Title: PQQ6 photo-affinity probe targets in Pseudomonas putida KT2440 cells versus native PQQ treatment

PQQ6 is a PQQ derivative carrying a diazirine photo-cross-linker and alkyne handle at its C9 carboxylate, with the other carboxylates esterified. PQQ serves as the redox cofactor of periplasmic dehydrogenases in P. putida. Cells were labelled with the probe, UV cross-linked, lysed, clicked to biotin azide and enriched on streptavidin. Cells treated with native PQQ were the comparison.

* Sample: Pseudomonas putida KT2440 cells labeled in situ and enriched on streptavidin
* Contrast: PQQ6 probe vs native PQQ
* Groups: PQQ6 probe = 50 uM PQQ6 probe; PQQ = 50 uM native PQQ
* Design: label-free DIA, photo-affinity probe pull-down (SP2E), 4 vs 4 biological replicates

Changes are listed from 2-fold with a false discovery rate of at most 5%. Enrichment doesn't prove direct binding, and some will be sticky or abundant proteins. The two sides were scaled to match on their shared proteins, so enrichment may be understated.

Of 3053 proteins tested, 43 were enriched.

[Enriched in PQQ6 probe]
* fliD (Flagellar hook-associated protein 2) [8.3×, 4/4 agree]
* fliC (Flagellin) [6.4×, 4/4 agree]
* PP_1230 (DUF945 domain-containing protein) [5.1×, 4/4 agree]
* PP_0806 (Surface adhesion protein) [4.1×, 4/4 agree]
* rplL (Large ribosomal subunit protein bL12) [4×, 4/4 agree]
* tig (Trigger factor) [3.8×, 4/4 agree]
* PP_0913 (Imelysin-like domain-containing protein) [3.7×, 4/4 agree]
* oprD (Basic-amino-acid specific porin OprD) [3×, 4/4 agree]
* htpG (Chaperone protein HtpG) [3×, 4/4 agree]
* PP_5587 (DUF560 domain-containing protein) [3×, 4/4 agree]
* PP_2304 (Peptidyl-prolyl cis-trans isomerase D) [2.9×, 4/4 agree]
* PP_3857 (Sialate O-acetylesterase domain-containing protein) [2.8×, 4/4 agree]
* PP_3869 (Phage sheath protein) [2.7×, 4/4 agree]
* groES (Co-chaperonin GroES) [2.6×, 4/4 agree]
* PP_3444 (Glyoxalase family protein) [2.6×, 4/4 agree]
* fliY (Periplasmic cystine-binding protein) [2.6×, 4/4 agree]
* oprG (Outer membrane protein OprG) [2.5×, 4/4 agree]
* glnK (Activator of NRII(GlnL/NtrB) phosphatase) [2.5×, 4/4 agree]
* etfA (Electron transfer flavoprotein subunit alpha) [2.5×, 4/4 agree]
* rbsB (Ribose ABC transporter, periplasmic ribose-binding subunit) [2.3×, 4/4 agree]
* cspA-II (Nucleic acid cold-shock chaperone) [2.3×, 4/4 agree]
* cheZ (Protein phosphatase CheZ) [2.3×, 4/4 agree]
* fklB-II (Peptidyl-prolyl cis-trans isomerase) [2.2×, 4/4 agree]
* PP_0168 (Surface adhesion protein) [2.2×, 4/4 agree]
* bamD (Outer membrane protein assembly factor BamD) [2.1×, 4/4 agree]
* peaD (Quinohemoprotein amine dehydrogenase, beta subunit) [2.1×, 4/4 agree]
* PP_2348 (histidine kinase) [2.1×, 4/4 agree]
* vacJ (VacJ lipoprotein) [2.1×, 4/4 agree]
* greA (Transcription elongation factor GreA) [2×, 4/4 agree]

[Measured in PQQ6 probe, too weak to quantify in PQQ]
* flgE (Flagellar hook protein FlgE) [4/4 replicates]
* PP_3804 (Metal ABC transporter substrate-binding protein) [4/4 replicates]
* PP_3878 (Phage minor capsid protein C) [4/4 replicates]
* PP_3094 (Type VI secretion system lipoprotein TssJ) [4/4 replicates]
* flgK (Flagellar hook-associated protein 1) [4/4 replicates]
* flgL (Flagellar hook-associated protein FlgL) [4/4 replicates]
* PP_5611 (Transcriptional regulator) [4/4 replicates]
* kefB-III (Glutathione-regulated potassium/H+ antiporter) [4/4 replicates]
* PP_1794 (DUF4214 domain-containing protein) [4/4 replicates]
* flgJ (Peptidoglycan hydrolase FlgJ) [4/4 replicates]
* fecA (Outer membrane ferric citrate porin) [4/4 replicates]
* PP_4630 (Transcriptional regulator, MerR family) [4/4 replicates]
* PP_3582 (RND efflux transporter, outer membrane protein) [4/4 replicates]
* sixA (Phosphohistidine phosphatase SixA) [4/4 replicates]

Flagellar proteins (FliD, flagellin, FlgE, FlgK, FlgL, FlgJ) and outer-membrane or periplasmic proteins are prominent, which suggests that accessible surface structures are readily labelled. Chaperones also appear, including trigger factor, HtpG, PpiD, GroES and FklB.